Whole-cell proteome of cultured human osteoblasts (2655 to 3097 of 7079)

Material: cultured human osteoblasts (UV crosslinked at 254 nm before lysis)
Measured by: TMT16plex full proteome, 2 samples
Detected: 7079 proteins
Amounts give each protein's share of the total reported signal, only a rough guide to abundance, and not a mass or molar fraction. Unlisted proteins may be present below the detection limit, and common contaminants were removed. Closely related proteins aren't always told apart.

symbol	protein_name	abundance (ppm)	seen_in
GABPA	GA-binding protein alpha chain	86	2/2
FANCI	Fanconi anemia group I protein	86	2/2
ELMOD2	ELMO domain-containing protein 2	86	2/2
MTIF2	Translation initiation factor IF-2, mitochondrial	86	2/2
MYG1	MYG1 exonuclease	86	2/2
YTHDF3	YTH domain family, member 3, isoform CRA_a	86	2/2
AVL9	Late secretory pathway protein AVL9 homolog	86	2/2
EDEM3	ER degradation-enhancing alpha-mannosidase-like protein 3	86	2/2
SSR1	Translocon-associated protein subunit alpha	86	2/2
CD46	Membrane cofactor protein	86	2/2
CDK11B	Cyclin-dependent kinase 11B	86	2/2
TSC1	Hamartin	86	2/2
WLS	Protein wntless homolog	86	2/2
HDAC2	Histone deacetylase 2	86	2/2
PBXIP1	Pre-B-cell leukemia transcription factor-interacting protein 1	86	2/2
DDB2	DNA damage-binding protein 2	85	2/2
WDR33	pre-mRNA 3' end processing protein WDR33	85	2/2
MSRA	Mitochondrial peptide methionine sulfoxide reductase	85	2/2
BPGM	Bisphosphoglycerate mutase	85	2/2
CES1	Liver carboxylesterase 1	85	2/2
KHDRBS3	KH domain-containing, RNA-binding, signal transduction-associated protein 3	85	2/2
STK24	Serine/threonine-protein kinase 24	85	2/2
ACSF2	Acyl-CoA synthetase family member 2, mitochondrial	85	2/2
FCHO2	F-BAR domain only protein 2	85	2/2
AGFG1	Arf-GAP domain and FG repeat-containing protein 1	85	2/2
SSR4	Translocon-associated protein subunit delta	85	2/2
LYAR	Cell growth-regulating nucleolar protein	85	2/2
RPL37	Large ribosomal subunit protein eL37	85	2/2
ARID1A	AT-rich interactive domain-containing protein 1A	85	2/2
HEBP1	Heme-binding protein 1	85	2/2
CHMP7	Charged multivesicular body protein 7	85	2/2
AGK	Acylglycerol kinase, mitochondrial	85	2/2
MRPL1	Large ribosomal subunit protein uL1m	85	2/2
NUCKS1	Nuclear ubiquitous casein and cyclin-dependent kinase substrate 1	85	2/2
LARP4	La-related protein 4	85	2/2
RB1CC1	RB1-inducible coiled-coil protein 1	85	2/2
TTI1	TELO2-interacting protein 1 homolog	85	2/2
COPS7A	COP9 signalosome complex subunit 7a	85	2/2
ARMC8	Armadillo repeat containing 8, isoform CRA_g	85	2/2
MAIP1	m-AAA protease-interacting protein 1, mitochondrial	85	2/2
UTP25	U3 small nucleolar RNA-associated protein 25 homolog	85	2/2
POLDIP2	Polymerase delta-interacting protein 2	85	2/2
RBM27	RNA-binding protein 27	85	2/2
MINPP1	Multiple inositol polyphosphate phosphatase 1	85	2/2
XXYLT1	Xyloside xylosyltransferase 1	85	2/2
MAP3K4	Mitogen-activated protein kinase kinase kinase 4	85	2/2
MAPRE2	Microtubule-associated protein RP/EB family member 2	84	2/2
SLC30A7	Zinc transporter 7	84	2/2
RPL29	Large ribosomal subunit protein eL29	84	2/2
C11orf98	Uncharacterized protein C11orf98	84	2/2
RB1	Retinoblastoma-associated protein	84	2/2
KIF14	Kinesin-like protein KIF14	84	2/2
YIPF3	Protein YIPF3	84	2/2
THYN1	Thymocyte nuclear protein 1	84	2/2
GNB1	Guanine nucleotide-binding protein G(I)/G(S)/G(T) subunit beta-1	84	2/2
LAMTOR3	Ragulator complex protein LAMTOR3	84	2/2
UPF2	Regulator of nonsense transcripts 2	84	2/2
PTPRK	Receptor-type tyrosine-protein phosphatase kappa	84	2/2
QSOX2	Sulfhydryl oxidase 2	84	2/2
COPS7B	COP9 signalosome complex subunit 7b	84	2/2
PPP2R2A	Serine/threonine-protein phosphatase 2A 55 kDa regulatory subunit B alpha isoform	84	2/2
CCDC9	Coiled-coil domain-containing protein 9	84	2/2
ABCB10	ATP-binding cassette sub-family B member 10, mitochondrial	84	2/2
FTO	Alpha-ketoglutarate-dependent dioxygenase FTO	83	2/2
MRPS31	Small ribosomal subunit protein mS31	83	2/2
CPSF3	Cleavage and polyadenylation specificity factor subunit 3	83	2/2
SPG7	Mitochondrial inner membrane m-AAA protease component paraplegin	83	2/2
RRP1	Ribosomal RNA processing protein 1 homolog A	83	2/2
EARS2	Probable glutamate--tRNA ligase, mitochondrial	83	2/2
NIP7	60S ribosome subunit biogenesis protein NIP7 homolog	83	2/2
MAGED1	Melanoma-associated antigen D1	83	2/2
GGH	Gamma-glutamyl hydrolase	83	2/2
HMGA1	High mobility group protein HMG-I/HMG-Y	83	2/2
RABL6	Rab-like protein 6	83	2/2
PHPT1	14 kDa phosphohistidine phosphatase	83	2/2
ZFYVE16	Zinc finger FYVE domain-containing protein 16	83	2/2
GLB1	Beta-galactosidase	83	2/2
EFHD2	EF-hand domain-containing protein D2	83	2/2
CASP7	Caspase-7	83	2/2
MED1	Mediator of RNA polymerase II transcription subunit 1	83	2/2
YY1	Transcriptional repressor protein YY1	83	2/2
FMR1	Fragile X messenger ribonucleoprotein 1	83	2/2
RBBP4	Histone-binding protein RBBP4	83	2/2
POGZ	Pogo transposable element with ZNF domain	83	2/2
GPX4	Glutathione peroxidase	83	2/2
PRKD1	Serine/threonine-protein kinase D1	82	2/2
FHL3	Four and a half LIM domains protein 3	82	2/2
LSM4	U6 snRNA-associated Sm-like protein LSm4	82	2/2
PIGS	GPI-anchor transamidase component PIGS	82	2/2
ISY1	Pre-mRNA-splicing factor ISY1 homolog	82	2/2
HIBADH	3-hydroxyisobutyrate dehydrogenase, mitochondrial	82	2/2
VPS36	Vacuolar protein-sorting-associated protein 36	82	2/2
ATP1B1	Sodium/potassium-transporting ATPase subunit beta-1	82	2/2
MEAK7	MTOR-associated protein MEAK7	82	2/2
LARP4B	La-related protein 4B	82	2/2
RPS26	Small ribosomal subunit protein eS26	82	2/2
SNRPGP15	Putative small nuclear ribonucleoprotein G-like protein 15	82	2/2
MAPKAPK2	MAP kinase-activated protein kinase 2	82	2/2
NDUFS4	NADH dehydrogenase [ubiquinone] iron-sulfur protein 4, mitochondrial	82	2/2
NT5DC3	5'-nucleotidase domain-containing protein 3	82	2/2
GTF3C4	General transcription factor 3C polypeptide 4	82	2/2
CLTA	Clathrin light chain A	82	2/2
VTI1B	Vesicle transport through interaction with t-SNAREs homolog 1B	82	2/2
SCO1	Protein SCO1 homolog, mitochondrial	82	2/2
PPP1CA	Serine/threonine-protein phosphatase PP1-alpha catalytic subunit	82	2/2
PRPSAP1	Phosphoribosyl pyrophosphate synthase-associated protein 1	82	2/2
HPCAL1	Hippocalcin-like protein 1	82	2/2
KIDINS220	Kinase D-interacting substrate of 220 kDa	82	2/2
UROD	Uroporphyrinogen decarboxylase	82	2/2
PELP1	Proline-, glutamic acid- and leucine-rich protein 1	82	2/2
HNMT	Histamine N-methyltransferase	82	2/2
ACBD6	Acyl-CoA-binding domain-containing protein 6	81	2/2
BLM	Bloom syndrome protein	81	2/2
RABGAP1L	Rab GTPase-activating protein 1-like	81	2/2
OXSR1	Serine/threonine-protein kinase OSR1	81	2/2
PEX3	Peroxisomal biogenesis factor 3	81	2/2
TMEM33	Transmembrane protein 33	81	2/2
ENOPH1	Enolase-phosphatase E1	81	2/2
MRPS35	Small ribosomal subunit protein mS35	81	2/2
CHD8	Chromodomain-helicase-DNA-binding protein 8	81	2/2
TAB2	TGF-beta-activated kinase 1 and MAP3K7-binding protein 2	81	2/2
MARK2	Serine/threonine-protein kinase MARK2	81	2/2
RBM6	RNA-binding protein 6	81	2/2
ALG2	Alpha-1,3/1,6-mannosyltransferase ALG2	81	2/2
GPD1L	Glycerol-3-phosphate dehydrogenase 1-like protein	81	2/2
SRBD1	S1 RNA-binding domain-containing protein 1	81	2/2
CLPB	Mitochondrial disaggregase	81	2/2
CD2BP2	CD2 antigen cytoplasmic tail-binding protein 2	81	2/2
NOC2L	Nucleolar complex protein 2 homolog	81	2/2
IFIT5	Interferon-induced protein with tetratricopeptide repeats 5	81	2/2
ASCC1	Activating signal cointegrator 1 complex subunit 1	81	2/2
CHD1	Chromodomain-helicase-DNA-binding protein 1	81	2/2
CPOX	Oxygen-dependent coproporphyrinogen-III oxidase, mitochondrial	81	2/2
FKBP7	Peptidyl-prolyl cis-trans isomerase FKBP7	81	2/2
TGFBRAP1	Transforming growth factor-beta receptor-associated protein 1	81	2/2
ZNF598	E3 ubiquitin-protein ligase ZNF598	81	2/2
TMEM106B	Transmembrane protein 106B	81	2/2
ZZEF1	Zinc finger ZZ-type and EF-hand domain-containing protein 1	81	2/2
RIN1	Ras and Rab interactor 1	81	2/2
POLR1C	DNA-directed RNA polymerases I and III subunit RPAC1	81	2/2
STK25	Serine/threonine-protein kinase 25	81	2/2
MID1	E3 ubiquitin-protein ligase Midline-1	81	2/2
RAB12	Ras-related protein Rab-12	81	2/2
THOC3	THO complex subunit 3	80	2/2
PIK3R1	Phosphatidylinositol 3-kinase regulatory subunit alpha	80	2/2
FCHSD2	F-BAR and double SH3 domains protein 2	80	2/2
PON2	Paraoxonase 2, isoform CRA_a	80	2/2
NOL11	Nucleolar protein 11	80	2/2
PPOX	Protoporphyrinogen oxidase	80	2/2
CEP290	Centrosomal protein of 290 kDa	80	2/2
TMED7	Transmembrane emp24 domain-containing protein 7	80	1/2
RABL2A	Rab-like protein 2A	80	2/2
AACS	Acetoacetyl-CoA synthetase	80	2/2
ICE2	Little elongation complex subunit 2	80	2/2
CDK2	Cyclin-dependent kinase 2	80	2/2
DEGS1	Sphingolipid delta(4)-desaturase DES1	80	2/2
ARHGEF12	Rho guanine nucleotide exchange factor 12	80	2/2
THY1	Thy-1 membrane glycoprotein	80	2/2
SDSL	Serine dehydratase-like	80	2/2
MRPS23	Small ribosomal subunit protein mS23	80	2/2
SSFA2	Sperm-specific antigen 2	80	2/2
PUS1	tRNA pseudouridine synthase	80	2/2
RAC1	Ras-related C3 botulinum toxin substrate 1	80	2/2
UTP11	Probable U3 small nucleolar RNA-associated protein 11	80	2/2
AKAP11	A-kinase anchor protein 11	80	2/2
MCUR1	Mitochondrial calcium uniporter regulator 1	80	2/2
DDX41	Probable ATP-dependent RNA helicase DDX41	80	2/2
ZRANB2	Zinc finger Ran-binding domain-containing protein 2	80	2/2
ALG5	Dolichyl-phosphate beta-glucosyltransferase	79	2/2
GTF2F1	General transcription factor IIF subunit 1	79	2/2
MICAL3	[F-actin]-monooxygenase MICAL3	79	2/2
NCOA5	Nuclear receptor coactivator 5	79	2/2
KIRREL1	Kin of IRRE-like protein 1	79	2/2
YES1	Tyrosine-protein kinase	79	2/2
WDR70	WD repeat-containing protein 70	79	2/2
DERA	Deoxyribose-phosphate aldolase	79	2/2
AIFM2	Ferroptosis suppressor protein 1	79	2/2
PFN2	Profilin	79	2/2
GALK2	N-acetylgalactosamine kinase	79	2/2
ZFYVE1	Zinc finger FYVE domain-containing protein 1	79	2/2
KIF3A	Kinesin-like protein	79	2/2
SDC2	Syndecan-2	79	2/2
H1-4	Histone H1.4	79	2/2
JPT2	Jupiter microtubule associated homolog 2	79	2/2
PSPH	Phosphoserine phosphatase	79	2/2
NIBAN1	Protein Niban 1	79	2/2
NUP85	Nuclear pore complex protein Nup85	79	2/2
GNA13	Guanine nucleotide-binding protein subunit alpha-13	79	2/2
FBXO7	F-box only protein 7	79	2/2
H1-0	Histone H1.0	79	2/2
MIPEP	Mitochondrial intermediate peptidase	79	2/2
THUMPD3	tRNA (guanine(6)-N(2))-methyltransferase THUMP3	78	2/2
YBX1	Y-box-binding protein 1	78	2/2
PDPR	Pyruvate dehydrogenase phosphatase regulatory subunit, mitochondrial	78	2/2
NOTCH3	Neurogenic locus notch homolog protein 3	78	2/2
QNG1	Queuosine 5'-phosphate N-glycosylase/hydrolase	78	2/2
SBNO1	Protein strawberry notch homolog 1	78	2/2
MTCH2	Mitochondrial carrier homolog 2	78	2/2
NELFE	Negative elongation factor E	78	2/2
DLG1	Disks large homolog 1	78	2/2
PARN	Poly(A)-specific ribonuclease PARN	78	2/2
CTPS2	CTP synthase 2	78	2/2
SCAF11	Protein SCAF11	78	2/2
GGCT	Gamma-glutamylcyclotransferase	78	2/2
RCOR1	REST corepressor 1	78	2/2
CALM2	Calmodulin	78	2/2
NDUFC2	NADH dehydrogenase [ubiquinone] 1 subunit C2	78	2/2
STAU2	Double-stranded RNA-binding protein Staufen homolog 2	78	2/2
OXA1L	Mitochondrial inner membrane protein OXA1L	78	2/2
CHUK	Inhibitor of nuclear factor kappa-B kinase subunit alpha	78	2/2
EMC2	ER membrane protein complex subunit 2	78	2/2
PCNP	PEST proteolytic signal-containing nuclear protein	78	2/2
PRKCI	Protein kinase C iota type	78	2/2
VPS25	Vacuolar protein-sorting-associated protein 25	78	2/2
PNKP	Bifunctional polynucleotide phosphatase/kinase	78	2/2
TAOK1	Serine/threonine-protein kinase TAO1	78	2/2
FUT8	Alpha-(1,6)-fucosyltransferase	77	2/2
NACC1	Nucleus accumbens-associated protein 1	77	2/2
TCEB3	Transcription elongation factor B (SIII), polypeptide 3 (110kDa, elongin A), isoform CRA_a	77	2/2
ATP11C	Phospholipid-transporting ATPase	77	2/2
LCLAT1	Lysocardiolipin acyltransferase 1	77	2/2
MRPL15	Large ribosomal subunit protein uL15m	77	2/2
USP4	Ubiquitin carboxyl-terminal hydrolase 4	77	2/2
PYCR2	Pyrroline-5-carboxylate reductase 2	77	2/2
AP1S1	AP-1 complex subunit sigma-1A	77	2/2
GUK1	Guanylate kinase	77	2/2
PAAF1	Proteasomal ATPase-associated factor 1	77	2/2
SETD7	Histone-lysine N-methyltransferase SETD7	77	2/2
EIF4E2	Eukaryotic translation initiation factor 4E type 2	77	2/2
DUT	Deoxyuridine 5'-triphosphate nucleotidohydrolase, mitochondrial	77	2/2
CUL7	Cullin-7	77	2/2
LEMD3	Inner nuclear membrane protein Man1	77	2/2
FPGT	Fucose-1-phosphate guanylyltransferase	77	2/2
SEC61B	Protein transport protein Sec61 subunit beta	77	2/2
MTMR2	Myotubularin-related protein 2	77	2/2
ANKMY2	Ankyrin repeat and MYND domain-containing protein 2	77	2/2
SCO2	Protein SCO2 homolog, mitochondrial	76	2/2
CPNE7	Copine-7	76	2/2
TYW1	S-adenosyl-L-methionine-dependent tRNA 4-demethylwyosine synthase TYW1	76	2/2
DHCR24	Delta(24)-sterol reductase	76	2/2
ASCC2	Activating signal cointegrator 1 complex subunit 2	76	2/2
SNAP29	Synaptosomal-associated protein 29	76	2/2
ACP2	Lysosomal acid phosphatase	76	2/2
CDK4	Cyclin-dependent kinase 4	76	2/2
AARS2	Alanine--tRNA ligase, mitochondrial	76	2/2
PPM1F	Protein phosphatase 1F	76	2/2
MAPKAPK3	MAP kinase-activated protein kinase 3	76	2/2
VAPB	Vesicle-associated membrane protein-associated protein B/C	76	2/2
DHCR7	7-dehydrocholesterol reductase	76	2/2
ANKS1A	Ankyrin repeat and SAM domain-containing protein 1A	76	2/2
GSTM5	Glutathione S-transferase Mu 5	76	1/2
BYSL	Bystin	75	2/2
MAPRE3	Microtubule-associated protein RP/EB family member 3	75	2/2
C11orf68	UPF0696 protein C11orf68	75	2/2
ACTG1	Actin, cytoplasmic 2	75	2/2
GALE	UDP-glucose 4-epimerase	75	2/2
TRIM22	E3 ubiquitin-protein ligase TRIM22	75	2/2
AVEN	Cell death regulator Aven	75	2/2
SRPK1	SRSF protein kinase 1	75	2/2
THAP12	52 kDa repressor of the inhibitor of the protein kinase	75	2/2
CBX3	Chromobox protein homolog 3	75	2/2
MRPL22	39S ribosomal protein L22, mitochondrial	75	2/2
MAD2L1	Mitotic spindle assembly checkpoint protein MAD2A	75	2/2
BCAT2	Branched-chain-amino-acid aminotransferase, mitochondrial	75	2/2
POLR1B	DNA-directed RNA polymerase I subunit RPA2	75	2/2
LIMD1	LIM domain-containing protein 1	75	2/2
HDHD5	Haloacid dehalogenase-like hydrolase domain-containing 5	75	2/2
OGA	Protein O-GlcNAcase	75	2/2
PRPS1	Ribose-phosphate pyrophosphokinase 1	75	2/2
SNRPB2	U2 small nuclear ribonucleoprotein B''	75	2/2
CHD2	Chromodomain-helicase-DNA-binding protein 2	74	2/2
PREB	Guanine nucleotide-exchange factor SEC12	74	2/2
CSGALNACT2	Chondroitin sulfate N-acetylgalactosaminyltransferase 2	74	2/2
SCPEP1	Retinoid-inducible serine carboxypeptidase	74	2/2
FER	Tyrosine-protein kinase Fer	74	2/2
BRCC3	Lys-63-specific deubiquitinase BRCC36	74	2/2
MYH14	Myosin-14	74	2/2
CNBP	CCHC-type zinc finger nucleic acid binding protein	74	2/2
COX7A2L	Cytochrome c oxidase subunit 7A2-like, mitochondrial	74	2/2
RBM19	Probable RNA-binding protein 19	74	2/2
SIRT2	NAD-dependent protein deacetylase sirtuin-2	74	2/2
NFIC	Nuclear factor 1 C-type	74	2/2
HDGFL2	Hepatoma-derived growth factor-related protein 2	74	2/2
GET4	Golgi to ER traffic protein 4 homolog	74	2/2
ADPRS	ADP-ribosylhydrolase ARH3	74	2/2
INTS13	Integrator complex subunit 13	74	2/2
RCC1	Regulator of chromosome condensation	74	2/2
PLAU	Urokinase-type plasminogen activator	74	2/2
RMND1	Required for meiotic nuclear division protein 1 homolog	74	2/2
MCTS1	Malignant T-cell-amplified sequence 1	74	2/2
IRF2BP2	Interferon regulatory factor 2-binding protein 2	74	2/2
GNAQ	Guanine nucleotide-binding protein G(q) subunit alpha	74	2/2
RASAL2	Ras GTPase-activating protein nGAP	74	2/2
RNMT	mRNA cap guanine-N(7) methyltransferase	74	2/2
URB1	Nucleolar pre-ribosomal-associated protein 1	74	2/2
ATAD3A	ATPase family AAA domain-containing protein 3A	74	2/2
BMS1	Ribosome biogenesis protein BMS1 homolog	74	2/2
ANKHD1	Ankyrin repeat and KH domain-containing protein 1	74	2/2
TRAM2	Translocating chain-associated membrane protein 2	74	2/2
TANC1	Protein TANC1	74	2/2
CEP55	Centrosomal protein of 55 kDa	74	2/2
UBE2H	Ubiquitin-conjugating enzyme E2 H	74	2/2
NTM	Neurotrimin	73	2/2
DUSP3	Dual specificity protein phosphatase 3	73	2/2
TP53I11	Tumor protein p53-inducible protein 11	73	2/2
NOP53	Ribosome biogenesis protein NOP53	73	2/2
PFDN6	Prefoldin subunit 6	73	2/2
PCOLCE	Procollagen C-endopeptidase enhancer 1	73	2/2
TRAPPC9	Trafficking protein particle complex subunit 9	73	2/2
NOP14	Nucleolar protein 14	73	2/2
UBE2I	SUMO-conjugating enzyme	73	2/2
TBC1D13	TBC1 domain family member 13	73	2/2
RAB21	Ras-related protein Rab-21	73	2/2
ENO3	Beta-enolase	73	2/2
YTHDF2	YTH domain-containing family protein 2	73	2/2
PVR	Poliovirus receptor	73	2/2
MRPL20	Large ribosomal subunit protein bL20m	73	2/2
NUP37	Nucleoporin Nup37	73	2/2
PRCC	Proline-rich protein PRCC	73	2/2
B4GALT1	Beta-1,4-galactosyltransferase 1	73	2/2
BECN1	Beclin-1	73	2/2
DNAH5	Dynein axonemal heavy chain 5	73	2/2
APOOL	MICOS complex subunit MIC27	73	2/2
SLC27A1	Long-chain fatty acid transport protein 1	73	2/2
SPG21	Maspardin	73	2/2
PPAN-P2RY11	Protein PPAN-P2RY11	73	2/2
TRA2A	Transformer-2 protein homolog alpha	73	2/2
MBD2	Methyl-CpG-binding domain protein 2	73	2/2
NDUFS6	NADH dehydrogenase [ubiquinone] iron-sulfur protein 6, mitochondrial	73	2/2
ENSA	Alpha-endosulfine	73	2/2
CMBL	Carboxymethylenebutenolidase homolog	73	2/2
FAM98B	Protein FAM98B	73	2/2
PPL	Periplakin	72	2/2
CHTOP	Chromatin target of PRMT1 protein	72	2/2
ARMT1	Damage-control phosphatase ARMT1	72	2/2
KIF1C	Kinesin-like protein KIF1C	72	2/2
NCK1	SH2/SH3 adapter protein NCK1	72	2/2
RINT1	RAD50-interacting protein 1	72	2/2
PDPK1	3-phosphoinositide-dependent protein kinase 1	72	2/2
CHD1L	Chromodomain-helicase-DNA-binding protein 1-like	72	2/2
WASL	Actin nucleation-promoting factor WASL	72	2/2
FAF2	FAS-associated factor 2	72	2/2
PHIP	PH-interacting protein	72	2/2
DENND10	DENN domain-containing protein 10	72	2/2
PTGFRN	Prostaglandin F2 receptor negative regulator	72	2/2
YAP1	Transcriptional coactivator YAP1	72	2/2
SETDB1	Histone-lysine N-methyltransferase SETDB1	72	2/2
BAZ1A	Bromodomain adjacent to zinc finger domain protein 1A	72	2/2
PTPRG	Receptor-type tyrosine-protein phosphatase gamma	72	2/2
MRPL49	Large ribosomal subunit protein mL49	72	2/2
CTSZ	Cathepsin Z	72	2/2
MINK1	Misshapen-like kinase 1	72	2/2
RBM15	Putative RNA-binding protein 15	72	2/2
PTPRM	Receptor-type tyrosine-protein phosphatase mu	72	2/2
PARD3	Partitioning defective 3 homolog	72	2/2
TCEAL3	Transcription elongation factor A protein-like 3	72	2/2
ALDH5A1	Succinate-semialdehyde dehydrogenase, mitochondrial	71	2/2
ARB2A	Cotranscriptional regulator ARB2A	71	2/2
WDR46	WD repeat-containing protein 46	71	2/2
PAPOLA	Poly(A) polymerase alpha	71	2/2
GLIPR2	Golgi-associated plant pathogenesis-related protein 1	71	2/2
B2M	Beta-2-microglobulin	71	2/2
HGFAC	Hepatocyte growth factor activator	71	2/2
KDSR	3-ketodihydrosphingosine reductase	71	2/2
IPO8	Importin-8	71	2/2
WDR75	WD repeat-containing protein 75	71	2/2
NPR3	Atrial natriuretic peptide receptor 3	71	2/2
BAG5	BAG family molecular chaperone regulator 5	71	2/2
PLEKHA5	Pleckstrin homology domain-containing family A member 5	71	2/2
EMC4	ER membrane protein complex subunit 4	71	2/2
PTPA	Serine/threonine-protein phosphatase 2A activator	71	1/2
MCCC1	Methylcrotonoyl-CoA carboxylase subunit alpha, mitochondrial	71	2/2
TMEM165	Putative divalent cation/proton antiporter TMEM165	70	2/2
SNX15	Sorting nexin-15	70	2/2
CYB5B	Cytochrome b5 type B	70	2/2
B3GLCT	Beta-1,3-glucosyltransferase	70	2/2
CAPN5	Calpain-5	70	2/2
TTC4	Tetratricopeptide repeat protein 4	70	2/2
COMMD10	COMM domain containing 10, isoform CRA_b	70	2/2
SFSWAP	Splicing factor, suppressor of white-apricot homolog	70	2/2
COL4A2	Collagen alpha-2(IV) chain	70	2/2
HPS3	Hermansky-Pudlak syndrome 3 protein	70	2/2
TOR3A	Torsin-3A	70	2/2
DIAPH3	Protein diaphanous homolog 3	70	2/2
ETHE1	Persulfide dioxygenase ETHE1, mitochondrial	70	2/2
PAK1	Serine/threonine-protein kinase PAK 1	70	2/2
TRAF2	TNF receptor-associated factor 2	70	2/2
RPTOR	Regulatory-associated protein of mTOR	70	2/2
MRPL2	Large ribosomal subunit protein uL2m	70	2/2
TRIR	Telomerase RNA component interacting RNase	70	2/2
CHM	Rab proteins geranylgeranyltransferase component A 1	70	2/2
LIN7C	Protein lin-7 homolog C	70	2/2
UFSP2	Ufm1-specific protease 2	70	2/2
RTN1	Reticulon-1	70	2/2
MRPL21	Large ribosomal subunit protein bL21m	70	2/2
FAH	Fumarylacetoacetase	70	2/2
ARL8B	ADP-ribosylation factor-like protein 8B	69	2/2
RBMS2	RNA-binding motif, single-stranded-interacting protein 2	69	2/2
NELFB	Negative elongation factor B	69	2/2
HMMR	Hyaluronan mediated motility receptor	69	2/2
TBCC	Tubulin-specific chaperone C	69	2/2
ATAD2	ATPase family AAA domain-containing protein 2	69	2/2
FGD4	FYVE, RhoGEF and PH domain-containing protein 4	69	2/2
INTS6	Integrator complex subunit 6	69	2/2
VKORC1L1	Vitamin K epoxide reductase complex subunit 1-like protein 1	69	2/2
JUP	Junction plakoglobin	69	2/2
NDUFA2	NADH dehydrogenase [ubiquinone] 1 alpha subcomplex subunit 2	69	2/2
RNASEH2B	Ribonuclease H2 subunit B	69	2/2
EXOSC6	Exosome complex component MTR3	69	2/2
ILKAP	Integrin-linked kinase-associated serine/threonine phosphatase 2C	69	2/2
UVRAG	UV radiation resistance-associated gene protein	69	2/2
ATG16L1	Autophagy-related protein 16-1	69	2/2
TRAPPC6B	Trafficking protein particle complex subunit 6B	69	2/2
MRPS34	28S ribosomal protein S34, mitochondrial	69	2/2
PPIP5K2	Inositol hexakisphosphate and diphosphoinositol-pentakisphosphate kinase 2	69	2/2
SMC5	Structural maintenance of chromosomes protein 5	69	2/2
MORC3	MORC family CW-type zinc finger protein 3	68	2/2
MSTO1	Protein misato homolog 1	68	2/2
HDAC7	Histone deacetylase	68	2/2
F5H5P2	2-oxoisovalerate dehydrogenase subunit alpha	68	2/2
NMRAL1	NmrA-like family domain-containing protein 1	68	2/2
METTL3	N(6)-adenosine-methyltransferase catalytic subunit METTL3	68	2/2
BCL10	B-cell lymphoma/leukemia 10	68	2/2
TPX2	Targeting protein for Xklp2	68	2/2
SPR	Sepiapterin reductase	68	2/2
RTCA	RNA 3'-terminal phosphate cyclase	68	2/2
HTATIP2	Oxidoreductase HTATIP2	68	2/2
POLD1	DNA polymerase	68	2/2
FAM65A	Protein FAM65A	68	2/2
CCS	Copper chaperone for superoxide dismutase	68	2/2
MRPS16	Small ribosomal subunit protein bS16m	68	2/2
NLE1	Notchless protein homolog 1	68	2/2
USP13	Ubiquitin carboxyl-terminal hydrolase 13	68	2/2
RANBP9	Ran-binding protein 9	68	2/2
ABHD16A	Phosphatidylserine lipase ABHD16A	68	2/2
PLGRKT	Plasminogen receptor (KT)	68	2/2
OPLAH	5-oxoprolinase	68	2/2
RRP7A	Ribosomal RNA-processing protein 7 homolog A	68	2/2
RHOC	Rho-related GTP-binding protein RhoC	68	2/2
PKN1	Serine/threonine-protein kinase N1	68	2/2
TBC1D22A	TBC1 domain family member 22A	67	2/2
EIF2D	Eukaryotic translation initiation factor 2D	67	2/2
STX8	Syntaxin-8	67	2/2